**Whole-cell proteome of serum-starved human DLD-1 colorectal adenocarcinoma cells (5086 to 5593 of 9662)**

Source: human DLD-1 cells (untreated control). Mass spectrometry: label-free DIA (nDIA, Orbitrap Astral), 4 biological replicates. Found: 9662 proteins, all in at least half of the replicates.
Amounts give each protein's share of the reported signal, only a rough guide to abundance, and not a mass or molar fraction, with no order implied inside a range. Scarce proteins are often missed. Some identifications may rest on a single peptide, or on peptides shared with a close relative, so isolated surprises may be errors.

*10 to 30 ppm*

| Gene | Protein name |
| --- | --- |
| ABCD2 | ATP-binding cassette sub-family D member 2 |
| ACOX3 | Peroxisomal acyl-coenzyme A oxidase 3 |
| ACTR5 | Actin-related protein 5 |
| ADA | Adenosine deaminase |
| ADPRM | Manganese-dependent ADP-ribose/CDP-alcohol diphosphatase |
| AGAP1 | Arf-GAP with GTPase, ANK repeat and PH domain-containing protein 1 |
| AGTPBP1 | Cytosolic carboxypeptidase 1 |
| AKAP12 | A-kinase anchor protein 12 |
| ALDH3B1 | Aldehyde dehydrogenase family 3 member B1 |
| ALKBH6 | Probable RNA/DNA demethylase ALKBH6 |
| AMIGO2 | Amphoterin-induced protein 2 |
| AP4S1 | AP-4 complex subunit sigma-1 |
| APBB1IP | Amyloid beta A4 precursor protein-binding family B member 1-interacting protein |
| APBB2 | Amyloid beta precursor protein binding family B member 2 |
| APOBEC3C | DNA dC->dU-editing enzyme APOBEC-3C |
| ARFGAP3 | ADP-ribosylation factor GTPase-activating protein 3 |
| ARHGAP12 | Rho GTPase-activating protein 12 |
| ARID1B | AT-rich interactive domain-containing protein 1B |
| ARID3A | AT-rich interactive domain-containing protein 3A |
| ASPM | Abnormal spindle-like microcephaly-associated protein |
| ATP11B | Phospholipid-transporting ATPase IF |
| ATRIP | ATR-interacting protein |
| AUH | Methylglutaconyl-CoA hydratase, mitochondrial |
| AURKA | Aurora kinase A |
| B3GALT6 | Beta-1,3-galactosyltransferase 6 |
| B4GALT6 | Beta-1,4-galactosyltransferase 6 |
| B4GALT7 | Beta-1,4-galactosyltransferase 7 |
| BBLN | Bublin coiled-coil protein |
| BCAP29 | B-cell receptor-associated protein 29 |
| BCL9L | B-cell CLL/lymphoma 9-like protein |
| BEND3 | BEN domain-containing protein 3 |
| BLOC1S3 | Biogenesis of lysosome-related organelles complex 1 subunit 3 |
| BLOC1S4 | Biogenesis of lysosome-related organelles complex 1 subunit 4 |
| BOLA3 | BolA-like protein 3 |
| BRAP | BRCA1-associated protein |
| BRD7 | Bromodomain-containing protein 7 |
| BRWD1 | Bromodomain and WD repeat-containing protein 1 |
| BSDC1 | BSD domain-containing protein 1 |
| C19orf53 | Leydig cell tumor 10 kDa protein homolog |
| C1GALT1 | Glycoprotein-N-acetylgalactosamine 3-beta-galactosyltransferase 1 |
| C1GALT1C1 | C1GALT1-specific chaperone 1 |
| C2orf49 | Ashwin |
| CAAP1 | Caspase activity and apoptosis inhibitor 1 |
| CAB39L | Calcium-binding protein 39-like |
| CACUL1 | CDK2-associated and cullin domain-containing protein 1 |
| CAMK1 | Calcium/calmodulin-dependent protein kinase type 1 |
| CAMKK2 | Calcium/calmodulin-dependent protein kinase kinase 2 |
| CASP10 | Caspase-10 |
| CASTOR2 | Cytosolic arginine sensor for mTORC1 subunit 2 |
| CBR4 | 3-oxoacyl-[acyl-carrier-protein] reductase |
| CCDC174 | Coiled-coil domain-containing protein 174 |
| CCDC90B | Coiled-coil domain-containing protein 90B, mitochondrial |
| CCNL1 | Cyclin-L1 |
| CCNY | Cyclin-Y |
| CDC42EP1 | Cdc42 effector protein 1 |
| CDC42SE2 | CDC42 small effector protein 2 |
| CDC45 | Cell division control protein 45 homolog |
| CDK11A | Cyclin-dependent kinase 11A |
| CDK13 | Cyclin-dependent kinase 13 |
| CDS2 | Phosphatidate cytidylyltransferase 2 |
| CEBPB | CCAAT/enhancer-binding protein beta |
| CENPU | Centromere protein U |
| CENPV | Centromere protein V |
| CENPX | Centromere protein X |
| CEP78 | Centrosomal protein of 78 kDa |
| CEP85 | Centrosomal protein of 85 kDa |
| CEP97 | Centrosomal protein of 97 kDa |
| CERS6 | Ceramide synthase 6 |
| CHD2 | Chromodomain-helicase-DNA-binding protein 2 |
| CHST14 | Carbohydrate sulfotransferase 14 |
| CIC | Protein capicua homolog |
| CKAP2L | Cytoskeleton-associated protein 2-like |
| CLDN2 | Claudin-2 |
| CLEC16A | Protein CLEC16A |
| CLGN | Calmegin |
| CLK3 | Dual specificity protein kinase CLK3 |
| CNOT4 | CCR4-NOT transcription complex subunit 4 |
| COBL | Protein cordon-bleu |
| COBLL1 | Cordon-bleu protein-like 1 |
| COQ10A | Coenzyme Q-binding protein COQ10 homolog A, mitochondrial |
| CORO2A | Coronin-2A |
| CPLX1 | Complexin-1 |
| CPTP | Ceramide-1-phosphate transfer protein |
| CRB3 | Protein crumbs homolog 3 |
| CRIPT | Cysteine-rich PDZ-binding protein |
| CTNNAL1 | Alpha-catulin |
| CTNNBIP1 | Beta-catenin-interacting protein 1 |
| CYB561D2 | Transmembrane reductase CYB561D2 |
| CYP20A1 | Cytochrome P450 20A1 |
| CYP2S1 | Cytochrome P450 2S1 |
| DCAF11 | DDB1- and CUL4-associated factor 11 |
| DCAF16 | DDB1- and CUL4-associated factor 16 |
| DCLK3 | Serine/threonine-protein kinase DCLK3 |
| DDA1 | DET1- and DDB1-associated protein 1 |
| DDR1 | Epithelial discoidin domain-containing receptor 1 |
| DGAT1 | Diacylglycerol O-acyltransferase 1 |
| DHRS2 | Dehydrogenase/reductase SDR family member 2, mitochondrial |
| DHX40 | Probable ATP-dependent RNA helicase DHX40 |
| DICER1 | Endoribonuclease Dicer |
| DMAC2 | Distal membrane-arm assembly complex protein 2 |
| DNAH7 | Dynein axonemal heavy chain 7 |
| DNAJC1 | DnaJ homolog subfamily C member 1 |
| DOCK8 | Dedicator of cytokinesis protein 8 |
| DPAGT1 | UDP-N-acetylglucosamine--dolichyl-phosphate N-acetylglucosaminephosphotransferase |
| DPCD | Protein DPCD |
| DYRK2 | Dual specificity tyrosine-phosphorylation-regulated kinase 2 |
| EAF1 | ELL-associated factor 1 |
| EBAG9 | Receptor-binding cancer antigen expressed on SiSo cells |
| EDEM3 | ER degradation-enhancing alpha-mannosidase-like protein 3 |
| EEF1AKMT2 | EEF1A lysine methyltransferase 2 |
| EEF2K | Eukaryotic elongation factor 2 kinase |
| EFNB2 | Ephrin-B2 |
| EHMT1 | Histone-lysine N-methyltransferase EHMT1 |
| ELF2 | ETS-related transcription factor Elf-2 |
| ELL | RNA polymerase II elongation factor ELL |
| ELOVL1 | Very long chain fatty acid elongase 1 |
| ELP4 | Elongator complex protein 4 |
| EML1 | Echinoderm microtubule-associated protein-like 1 |
| EML6 | Echinoderm microtubule-associated protein-like 6 |
| ENOSF1 | Mitochondrial enolase superfamily member 1 |
| EP300 | Histone acetyltransferase p300 |
| ESRRB | Steroid hormone receptor ERR2 |
| ETNK1 | Ethanolamine kinase 1 |
| EXD2 | Exonuclease 3'-5' domain-containing protein 2 |
| EZH2 | Histone-lysine N-methyltransferase EZH2 |
| FAM169A | Soluble lamin-associated protein of 75 kDa |
| FAM234A | Protein FAM234A |
| FAM83B | Protein FAM83B |
| FAM83D | Protein FAM83D |
| FAM83F | Protein FAM83F |
| FAM83G | Protein FAM83G |
| FBXL12 | F-box/LRR-repeat protein 12 |
| FBXL6 | F-box/LRR-repeat protein 6 |
| FCHO2 | F-BAR domain only protein 2 |
| FGD3 | FYVE, RhoGEF and PH domain-containing protein 3 |
| FITM2 | Acyl-coenzyme A diphosphatase FITM2 |
| FLYWCH2 | FLYWCH family member 2 |
| FN3K | Fructosamine-3-kinase |
| FPGS | Folylpolyglutamate synthase, mitochondrial |
| FTL | Ferritin light chain |
| GABARAPL2 | Gamma-aminobutyric acid receptor-associated protein-like 2 |
| GALNT12 | Polypeptide N-acetylgalactosaminyltransferase 12 |
| GALNT3 | Polypeptide N-acetylgalactosaminyltransferase 3 |
| GBP3 | Guanylate-binding protein 3 |
| GEMIN2 | Gem-associated protein 2 |
| GEMIN6 | Gem-associated protein 6 |
| GEMIN7 | Gem-associated protein 7 |
| GEMIN8 | Gem-associated protein 8 |
| GET1 | Guided entry of tail-anchored proteins factor 1 |
| GLCCI1 | Glucocorticoid-induced transcript 1 protein |
| GMEB1 | Glucocorticoid modulatory element-binding protein 1 |
| GOLGA6L6/GOLGA6L22 | Golgin subfamily A member 6-like protein 6 |
| GOLIM4 | Golgi integral membrane protein 4 |
| GPRIN1 | G protein-regulated inducer of neurite outgrowth 1 |
| GTF2A2 | Transcription initiation factor IIA subunit 2 |
| GTF2H1 | General transcription factor IIH subunit 1 |
| GTF2H2 | General transcription factor IIH subunit 2 |
| GTF2H3 | General transcription factor IIH subunit 3 |
| GTPBP3 | 5-taurinomethyluridine-[tRNA] synthase subunit GTPB3, mitochondrial |
| H3-3A | Histone H3.3 |
| H6PD | GDH/6PGL endoplasmic bifunctional protein |
| HARS2 | Histidine--tRNA ligase, mitochondrial |
| HAUS1 | HAUS augmin-like complex subunit 1 |
| HAUS3 | HAUS augmin-like complex subunit 3 |
| HDAC3 | Histone deacetylase 3 |
| HDAC7 | Histone deacetylase 7 |
| HDGFL3 | Hepatoma-derived growth factor-related protein 3 |
| HEATR6 | HEAT repeat-containing protein 6 |
| HID1 | Protein HID1 |
| HOMER3 | Homer protein homolog 3 |
| HSPA12A | Heat shock 70 kDa protein 12A |
| HUNK | Hormonally up-regulated neu tumor-associated kinase |
| IFITM2 | Interferon-induced transmembrane protein 2 |
| IMPACT | Protein IMPACT |
| INO80 | Chromatin-remodeling ATPase INO80 |
| INO80C | INO80 complex subunit C |
| INPP5K | Inositol polyphosphate 5-phosphatase K |
| INTS14 | Integrator complex subunit 14 |
| INTS15 | Integrator complex subunit 15 |
| INTS2 | Integrator complex subunit 2 |
| INTS6 | Integrator complex subunit 6 |
| ITM2B | Integral membrane protein 2B |
| ITSN2 | Intersectin-2 |
| JUNB | Transcription factor JunB |
| KAT8 | Histone acetyltransferase KAT8 |
| KCT2 | Keratinocyte-associated transmembrane protein 2 |
| KDELR3 | ER lumen protein-retaining receptor 3 |
| KDF1 | Keratinocyte differentiation factor 1 |
| KDM1B | Lysine-specific histone demethylase 2 |
| KDM5C | Lysine-specific demethylase 5C |
| KIF15 | Kinesin-like protein KIF15 |
| KIF20A | Kinesin-like protein KIF20A |
| KIFAP3 | Kinesin-associated protein 3 |
| KIN | DNA/RNA-binding protein KIN17 |
| KLF5 | Krueppel-like factor 5 |
| KLHL9 | Kelch-like protein 9 |
| KLK6 | Kallikrein-6 |
| LAMA5 | Laminin subunit alpha-5 |
| LAMB3 | Laminin subunit beta-3 |
| LAMC2 | Laminin subunit gamma-2 |
| LIG4 | DNA ligase 4 |
| LIMS2 | LIM and senescent cell antigen-like-containing domain protein 2 |
| LIN54 | Protein lin-54 homolog |
| LIN9 | Protein lin-9 homolog |
| LPCAT4 | Lysophospholipid acyltransferase LPCAT4 |
| LRRC41 | Leucine-rich repeat-containing protein 41 |
| LRRC8E | Volume-regulated anion channel subunit LRRC8E |
| LYRM2 | LYR motif-containing protein 2 |
| MAD2L2 | Mitotic spindle assembly checkpoint protein MAD2B |
| MADD | MAP kinase-activating death domain protein |
| MAP2 | Microtubule-associated protein 2 |
| MAP3K4 | Mitogen-activated protein kinase kinase kinase 4 |
| MAP3K7 | Mitogen-activated protein kinase kinase kinase 7 |
| MAPK8 | Mitogen-activated protein kinase 8 |
| MARK1 | Serine/threonine-protein kinase MARK1 |
| MAU2 | MAU2 chromatid cohesion factor homolog |
| MAX | Protein max |
| MCUR1 | Mitochondrial calcium uniporter regulator 1 |
| MEA1 | Male-enhanced antigen 1 |
| MED31 | Mediator of RNA polymerase II transcription subunit 31 |
| MED8 | Mediator of RNA polymerase II transcription subunit 8 |
| METTL14 | N(6)-adenosine-methyltransferase non-catalytic subunit METTL14 |
| METTL2B | tRNA N(3)-cytidine methyltransferase METTL2B |
| MEX3B | RNA-binding protein MEX3B |
| MGA | MAX gene-associated protein |
| MICU1 | Calcium uptake protein 1, mitochondrial |
| MICU2 | Calcium uptake protein 2, mitochondrial |
| MID2 | Probable E3 ubiquitin-protein ligase MID2 |
| MIDEAS | Mitotic deacetylase-associated SANT domain protein |
| MINDY3 | Ubiquitin carboxyl-terminal hydrolase MINDY-3 |
| MKLN1 | Muskelin |
| MLLT1 | Protein ENL |
| MMP24 | Matrix metalloproteinase-24 |
| MOCS3 | Adenylyltransferase and sulfurtransferase MOCS3 |
| MORC3 | MORC family CW-type zinc finger protein 3 |
| MPP7 | MAGUK p55 subfamily member 7 |
| MRFAP1 | MORF4 family-associated protein 1 |
| MRGBP | MRG/MORF4L-binding protein |
| MRM1 | rRNA methyltransferase 1, mitochondrial |
| MRPL32 | Large ribosomal subunit protein bL32m |
| MRPL51 | Large ribosomal subunit protein mL51 |
| MRPS12 | Small ribosomal subunit protein uS12m |
| MRPS18C | Small ribosomal subunit protein bS18m |
| MRTFA | Myocardin-related transcription factor A |
| MST1R | Macrophage-stimulating protein receptor |
| MT-ATP8 | ATP synthase F(0) complex subunit 8 |
| MTARC2 | Mitochondrial amidoxime reducing component 2 |
| MTCL1 | Microtubule cross-linking factor 1 |
| MTERF4 | Transcription termination factor 4, mitochondrial |
| MTG2 | Mitochondrial ribosome-associated GTPase 2 |
| MTM1 | Myotubularin |
| MTMR1 | Phosphatidylinositol-3-phosphate phosphatase MTMR1 |
| MTMR12 | Myotubularin-related protein 12 |
| MTMR14 | Phosphatidylinositol-3,5-bisphosphate 3-phosphatase MTMR14 |
| MTO1 | 5-taurinomethyluridine-[tRNA] synthase subunit MTO1, mitochondrial |
| MVB12A | Multivesicular body subunit 12A |
| MZT1 | Mitotic-spindle organizing protein 1 |
| MZT2A | Mitotic-spindle organizing protein 2A |
| NAA80 | N-alpha-acetyltransferase 80 |
| NAF1 | H/ACA ribonucleoprotein complex non-core subunit NAF1 |
| NCOR1 | Nuclear receptor corepressor 1 |
| NCOR2 | Nuclear receptor corepressor 2 |
| NDE1 | Nuclear distribution protein nudE homolog 1 |
| NDOR1 | NADPH-dependent diflavin oxidoreductase 1 |
| NDRG1 | Protein NDRG1 |
| NDUFA1 | NADH dehydrogenase [ubiquinone] 1 alpha subcomplex subunit 1 |
| NDUFAF5 | Arginine-hydroxylase NDUFAF5, mitochondrial |
| NDUFB2 | NADH dehydrogenase [ubiquinone] 1 beta subcomplex subunit 2, mitochondrial |
| NEBL | Nebulette |
| NFIB | Nuclear factor 1 B-type |
| NFRKB | Nuclear factor related to kappa-B-binding protein |
| NHERF2 | Na(+)/H(+) exchange regulatory cofactor NHE-RF2 |
| NIPSNAP3B | Protein NipSnap homolog 3B |
| NISCH | Nischarin |
| NKTR | NK-tumor recognition protein |
| NLRX1 | NLR family member X1 |
| NMI | N-myc-interactor |
| NOL8 | Nucleolar protein 8 |
| NPC1 | NPC intracellular cholesterol transporter 1 |
| NPEPL1 | Probable aminopeptidase NPEPL1 |
| NR2C2 | Nuclear receptor subfamily 2 group C member 2 |
| NR2F6 | Nuclear receptor subfamily 2 group F member 6 |
| NSD3 | Histone-lysine N-methyltransferase NSD3 |
| NSMCE2 | E3 SUMO-protein ligase NSE2 |
| NSUN4 | 5-cytosine rRNA methyltransferase NSUN4 |
| NT5C3B | 7-methylguanosine phosphate-specific 5'-nucleotidase |
| NUDT12 | NAD-capped RNA hydrolase NUDT12 |
| NUDT8 | Mitochondrial coenzyme A diphosphatase NUDT8 |
| NUSAP1 | Nucleolar and spindle-associated protein 1 |
| OBSL1 | Obscurin-like protein 1 |
| ODR4 | Protein odr-4 homolog |
| OLR1 | Oxidized low-density lipoprotein receptor 1 |
| OMA1 | Metalloendopeptidase OMA1, mitochondrial |
| OPA3 | Optic atrophy 3 protein |
| OS9 | Protein OS-9 |
| OSBP2 | Oxysterol-binding protein 2 |
| OSBPL5 | Oxysterol-binding protein-related protein 5 |
| PACSIN3 | Protein kinase C and casein kinase substrate in neurons protein 3 |
| PANK1 | Pantothenate kinase 1 |
| PAPOLG | Poly(A) polymerase gamma |
| PARL | Presenilin-associated rhomboid-like protein, mitochondrial |
| PARP12 | Protein mono-ADP-ribosyltransferase PARP12 |
| PBX2 | Pre-B-cell leukemia transcription factor 2 |
| PCBP3 | Poly(rC)-binding protein 3 |
| PCDH1 | Protocadherin-1 |
| PCGF6 | Polycomb group RING finger protein 6 |
| PDE2A | cGMP-dependent 3',5'-cyclic phosphodiesterase |
| PDE4A | 3',5'-cyclic-AMP phosphodiesterase 4A |
| PDE4D | 3',5'-cyclic-AMP phosphodiesterase 4D |
| PET100 | Protein PET100 homolog, mitochondrial |
| PEX16 | Peroxisomal membrane protein PEX16 |
| PFKFB3 | 6-phosphofructo-2-kinase/fructose-2,6-bisphosphatase 3 |
| PGPEP1 | Pyroglutamyl-peptidase 1 |
| PHC2 | Polyhomeotic-like protein 2 |
| PHKA2 | Phosphorylase b kinase regulatory subunit alpha, liver isoform |
| PHLDA1 | Pleckstrin homology-like domain family A member 1 |
| PHLDB1 | Pleckstrin homology-like domain family B member 1 |
| PHPT1 | 14 kDa phosphohistidine phosphatase |
| PHYKPL | 5-phosphohydroxy-L-lysine phospho-lyase |
| PIK3CB | Phosphatidylinositol 4,5-bisphosphate 3-kinase catalytic subunit beta isoform |
| PIK3R1 | Phosphatidylinositol 3-kinase regulatory subunit alpha |
| PIK3R2 | Phosphatidylinositol 3-kinase regulatory subunit beta |
| PIKFYVE | 1-phosphatidylinositol 3-phosphate 5-kinase |
| PITX2 | Pituitary homeobox 2 |
| PKIG | cAMP-dependent protein kinase inhibitor gamma |
| PLBD1 | Phospholipase B-like 1 |
| PLEK2 | Pleckstrin-2 |
| PLEKHA5 | Pleckstrin homology domain-containing family A member 5 |
| PLEKHG3 | Pleckstrin homology domain-containing family G member 3 |
| POLB | DNA polymerase beta |
| POLG2 | DNA polymerase subunit gamma-2 |
| POLR2J | DNA-directed RNA polymerase II subunit RPB11-a |
| POLR2M | DNA-directed RNA polymerase II subunit GRINL1A |
| PPFIA3 | Liprin-alpha-3 |
| PPIP5K1 | Inositol hexakisphosphate and diphosphoinositol-pentakisphosphate kinase 1 |
| PPOX | Protoporphyrinogen oxidase |
| PPT2 | Lysosomal thioesterase PPT2 |
| PREPL | Prolyl endopeptidase-like |
| PRMT7 | Protein arginine N-methyltransferase 7 |
| PRPF39 | Pre-mRNA-processing factor 39 |
| PRR3 | Proline-rich protein 3 |
| PRUNE1 | Exopolyphosphatase PRUNE1 |
| PSMG4 | Proteasome assembly chaperone 4 |
| PTPN14 | Tyrosine-protein phosphatase non-receptor type 14 |
| PTS | 6-pyruvoyl tetrahydrobiopterin synthase |
| PWWP2A | PWWP domain-containing protein 2A |
| PXDNL | Probable oxidoreductase PXDNL |
| PYGO2 | Pygopus homolog 2 |
| RAD51C | DNA repair protein RAD51 homolog 3 |
| RALGAPA1 | Ral GTPase-activating protein subunit alpha-1 |
| RANGRF | Ran guanine nucleotide release factor |
| RAP2C | Ras-related protein Rap-2c |
| RAPGEF6 | Rap guanine nucleotide exchange factor 6 |
| RBIS | Ribosomal biogenesis factor |
| RBKS | Ribokinase |
| RCC1L | RCC1-like G exchanging factor-like protein |
| REEP6 | Receptor expression-enhancing protein 6 |
| REPIN1 | DNA-binding protein REPIN1 |
| RERE | Arginine-glutamic acid dipeptide repeats protein |
| RHOB | Rho-related GTP-binding protein RhoB |
| RHOF | Rho-related GTP-binding protein RhoF |
| RILPL1 | RILP-like protein 1 |
| RMC1 | Regulator of MON1-CCZ1 complex |
| RMND5A | E3 ubiquitin-protein transferase RMND5A |
| RNASEH1 | Ribonuclease H1 |
| RNF123 | E3 ubiquitin-protein ligase RNF123 |
| RNF14 | E3 ubiquitin-protein ligase RNF14 |
| RNF220 | E3 ubiquitin-protein ligase RNF220 |
| RNF25 | E3 ubiquitin-protein ligase RNF25 |
| RNF31 | E3 ubiquitin-protein ligase RNF31 |
| ROR1 | Inactive tyrosine-protein kinase transmembrane receptor ROR1 |
| ROR2 | Tyrosine-protein kinase transmembrane receptor ROR2 |
| RPAP1 | RNA polymerase II-associated protein 1 |
| RSBN1 | Lysine-specific demethylase 9 |
| RUNX1 | Runt-related transcription factor 1 |
| SAMD1 | Sterile alpha motif domain-containing protein 1 |
| SCIN | Scinderin |
| SCYL3 | Protein-associating with the carboxyl-terminal domain of ezrin |
| SEC14L2 | SEC14-like protein 2 |
| SEC22A | Vesicle-trafficking protein SEC22a |
| SELENOI | Ethanolaminephosphotransferase 1 |
| SEPTIN6 | Septin-6 |
| SERF2 | Small EDRK-rich factor 2 |
| SETD1A | Histone-lysine N-methyltransferase SETD1A |
| SETDB1 | Histone-lysine N-methyltransferase SETDB1 |
| SFT2D2 | Vesicle transport protein SFT2B |
| SFT2D3 | Vesicle transport protein SFT2C |
| SGTB | Small glutamine-rich tetratricopeptide repeat-containing protein beta |
| SHCBP1 | SHC SH2 domain-binding protein 1 |
| SIGIRR | Single Ig IL-1-related receptor |
| SIRT3 | NAD-dependent protein deacetylase sirtuin-3, mitochondrial |
| SKA1 | SKA complex subunit 1 |
| SLC1A3 | Excitatory amino acid transporter 1 |
| SLC25A19 | Mitochondrial thiamine pyrophosphate carrier |
| SLC25A40 | Mitochondrial glutathione transporter SLC25A40 |
| SLC27A3 | Long-chain fatty acid transport protein 3 |
| SLC31A1 | High affinity copper uptake protein 1 |
| SLC39A6 | Zinc transporter ZIP6 |
| SLC39A7 | Zinc transporter SLC39A7 |
| SLC4A2 | Anion exchange protein 2 |
| SLC50A1 | Sugar transporter SWEET1 |
| SLC5A6 | Sodium-dependent multivitamin transporter |
| SLC6A6 | Sodium- and chloride-dependent taurine transporter |
| SMAD1 | Mothers against decapentaplegic homolog 1 |
| SMARCAD1 | SWI/SNF-related matrix-associated actin-dependent regulator of chromatin subfamily A containing DEAD/H box 1 |
| SMG9 | Nonsense-mediated mRNA decay factor SMG9 |
| SMPDL3B | Acid sphingomyelinase-like phosphodiesterase 3b |
| SMURF1 | E3 ubiquitin-protein ligase SMURF1 |
| SMYD2 | N-lysine methyltransferase SMYD2 |
| SNIP1 | Smad nuclear-interacting protein 1 |
| SORBS2 | Sorbin and SH3 domain-containing protein 2 |
| SPATA20 | Spermatogenesis-associated protein 20 |
| SPATS2 | Spermatogenesis-associated serine-rich protein 2 |
| SPG7 | Mitochondrial inner membrane m-AAA protease component paraplegin |
| SPIRE1 | Protein spire homolog 1 |
| SPTLC3 | Serine palmitoyltransferase 3 |
| SRR | Serine racemase |
| STARD3NL | STARD3 N-terminal-like protein |
| STAT5B | Signal transducer and activator of transcription 5B |
| STK11IP | Serine/threonine-protein kinase 11-interacting protein |
| SUGP2 | SURP and G-patch domain-containing protein 2 |
| SULT1A1 | Sulfotransferase 1A1 |
| SURF1 | Surfeit locus protein 1 |
| SYNE2 | Nesprin-2 |
| TAF1L | Transcription initiation factor TFIID subunit 1-like |
| TAF7 | Transcription initiation factor TFIID subunit 7 |
| TAF8 | Transcription initiation factor TFIID subunit 8 |
| TBC1D20 | TBC1 domain family member 20 |
| TCEAL3 | Transcription elongation factor A protein-like 3 |
| TCP11L1 | T-complex protein 11-like protein 1 |
| TDRD7 | Tudor domain-containing protein 7 |
| TDRKH | Tudor and KH domain-containing protein |
| TENT4B | Terminal nucleotidyltransferase 4B |
| TERF2 | Telomeric repeat-binding factor 2 |
| TEX261 | Protein TEX261 |
| TIMM29 | Mitochondrial import inner membrane translocase subunit Tim29 |
| TIPIN | TIMELESS-interacting protein |
| TJAP1 | Tight junction-associated protein 1 |
| TJP3 | Tight junction protein ZO-3 |
| TLCD4 | TLC domain-containing protein 4 |
| TLR9 | Toll-like receptor 9 |
| TMEM41B | Transmembrane protein 41B |
| TMEM50B | Transmembrane protein 50B |
| TMEM87B | Transmembrane protein 87B |
| TMLHE | Trimethyllysine dioxygenase, mitochondrial |
| TMT1A | Thiol S-methyltransferase TMT1A |
| TMT1B | Thiol S-methyltransferase TMT1B |
| TNFAIP8 | Tumor necrosis factor alpha-induced protein 8 |
| TNFRSF10B | Tumor necrosis factor receptor superfamily member 10B |
| TOM1 | Target of Myb1 membrane trafficking protein |
| TOP3B | DNA topoisomerase 3-beta-1 |
| TOR2A | Torsin-2A |
| TPRG1L | Tumor protein p63-regulated gene 1-like protein |
| TRABD | TraB domain-containing protein |
| TRAPPC13 | Trafficking protein particle complex subunit 13 |
| TRAPPC8 | Trafficking protein particle complex subunit 8 |
| TRIM11 | E3 ubiquitin-protein ligase TRIM11 |
| TRIM24 | Transcription intermediary factor 1-alpha |
| TRIM27 | Zinc finger protein RFP |
| TRIO | Triple functional domain protein |
| TRMT61B | tRNA (adenine(58)-N(1))-methyltransferase, mitochondrial |
| TRPC5 | Short transient receptor potential channel 5 |
| TRUB2 | Pseudouridylate synthase TRUB2, mitochondrial |
| TSC2 | Tuberin |
| TSEN2 | tRNA-splicing endonuclease subunit Sen2 |
| TSPAN1 | Tetraspanin-1 |
| TSPAN13 | Tetraspanin-13 |
| TSPAN15 | Tetraspanin-15 |
| TTC13 | Tetratricopeptide repeat protein 13 |
| TWNK | Twinkle mtDNA helicase |
| UBAC1 | Ubiquitin-associated domain-containing protein 1 |
| UBASH3B | Ubiquitin-associated and SH3 domain-containing protein B |
| UBE2Q1 | Ubiquitin-conjugating enzyme E2 Q1 |
| UCKL1 | Uridine-cytidine kinase-like 1 |
| UGT1A6 | UDP-glucuronosyltransferase 1A6 |
| UQCC2 | Ubiquinol-cytochrome c reductase complex assembly factor 2 |
| UQCC3 | Ubiquinol-cytochrome-c reductase complex assembly factor 3 |
| UQCC6 | Ubiquinol-cytochrome c reductase complex assembly factor 6 |
| UQCRH | Cytochrome b-c1 complex subunit 6, mitochondrial |
| USF1 | Upstream stimulatory factor 1 |
| USP16 | Ubiquitin carboxyl-terminal hydrolase 16 |
| USP34 | Ubiquitin carboxyl-terminal hydrolase 34 |
| UTP23 | rRNA-processing protein UTP23 homolog |
| VMA12 | Vacuolar ATPase assembly protein VMA12 |
| VPS37C | Vacuolar protein sorting-associated protein 37C |
| VPS39 | Vam6/Vps39-like protein |
| VPS72 | Vacuolar protein sorting-associated protein 72 homolog |
| VTI1A | Vesicle transport through interaction with t-SNAREs homolog 1A |
| WASH6P | WAS protein family homolog 6 |
| WDFY3 | WD repeat and FYVE domain-containing protein 3 |
| WDR41 | WD repeat-containing protein 41 |
| WDR73 | Integrator complex assembly factor WDR73 |
| WDR81 | WD repeat-containing protein 81 |
| WDR91 | WD repeat-containing protein 91 |
| YEATS2 | YEATS domain-containing protein 2 |
| ZBED1 | E3 SUMO-protein ligase ZBED1 |
| ZBTB10 | Zinc finger and BTB domain-containing protein 10 |
| ZC3H18 | Zinc finger CCCH domain-containing protein 18 |
| ZC3H7A | Zinc finger CCCH domain-containing protein 7A |
| ZC3HAV1L | Zinc finger CCCH-type antiviral protein 1-like |
| ZDHHC6 | Palmitoyltransferase ZDHHC6 |
| ZFP91 | E3 ubiquitin-protein ligase ZFP91 |
| ZGPAT | Zinc finger CCCH-type with G patch domain-containing protein |
| ZMYM3 | Zinc finger MYM-type protein 3 |
| ZNF281 | Zinc finger protein 281 |
| ZNF384 | Zinc finger protein 384 |
| ZNF787 | Zinc finger protein 787 |
| ZNF813 | Zinc finger protein 813 |